# Arabidopsis thaliana At4g33945 (ARM repeat superfamily protein)

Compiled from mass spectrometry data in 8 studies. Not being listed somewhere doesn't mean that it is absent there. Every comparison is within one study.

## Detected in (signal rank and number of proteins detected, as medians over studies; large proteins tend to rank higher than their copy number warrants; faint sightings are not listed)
- cultured cells; #1800 of 3500 (1 study)
- seedling; #2800 of 5400 (3 studies, 1700 to 3700)

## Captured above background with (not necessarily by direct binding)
- nuclear TurboID-YFP-NLS vs wild type, both with 50 µM biotin for 3 h, in streptavidin pull-downs from 5-day-old Arabidopsis thaliana seedlings: quantified only in nuclear TbID 3 h (n=3)
- BIN2-YFP-TurboID vs YFP-YFP-TurboID proximity labeling, in transgenic Arabidopsis thaliana seedlings expressing TurboID fusions, grown 16 days on 14N or 15N medium: 4x (n=2)
- PNET1-TurboID pull-down vs wild type, in streptavidin pull-downs of biotinylated proteins from 4-day-old Arabidopsis thaliana seedlings: quantified only in PNET1-TurboID (n=2)
- TurboID-YFP-LTI6b pull-down vs no-bait background control, in Col-0, in streptavidin pull-downs from 5-day-old Arabidopsis thaliana whole seedlings: quantified only in Col-0 LTI6b bait (n=3)
- TurboID-YFP-LTI6b pull-down vs untagged Col-0 background, in streptavidin pull-downs from biotin-treated Col-0 seedlings expressing TurboID-YFP-LTI6b vs streptavidin pull-downs from biotin-treated Col-0 seedlings without TurboID construct: quantified only in LTI6b in Col-0 (n=3)
- TurboID-YFP-LTI6b pull-down vs untagged rhm1-1 background, in streptavidin pull-downs from biotin-treated rhm1-1 mutant seedlings expressing TurboID-YFP-LTI6b vs streptavidin pull-downs from biotin-treated rhm1-1 mutant seedlings without TurboID construct: quantified only in LTI6b in rhm1-1 (n=3)
- TurboID-YFP-REM1.2 vs Col-0 without TurboID, both in control medium, in streptavidin pull-downs of biotinylated proteins from five-day-old Arabidopsis thaliana seedlings: quantified only in REM1.2 control (n=3)
- TurboID-YFP-REM1.2 vs Col-0 without TurboID, both in 0.5 M sorbitol for 15 min, in streptavidin pull-downs of biotinylated proteins from five-day-old Arabidopsis thaliana seedlings: quantified only in REM1.2 sorbitol (n=3)